== Caenorhabditis elegans Ornithine decarboxylase antizyme (oaz-1) ==

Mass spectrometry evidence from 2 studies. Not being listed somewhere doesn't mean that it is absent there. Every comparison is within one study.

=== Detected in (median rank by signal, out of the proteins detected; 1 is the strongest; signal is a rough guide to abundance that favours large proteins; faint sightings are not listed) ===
  L4 larva [no. 3700 of 6000 (1 study)]
  whole body [no. 3700 of 5300 (1 study)]

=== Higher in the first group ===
  ufd-3 mutant vs wild type [whole Caenorhabditis elegans worms]: 1.8-fold (n=3)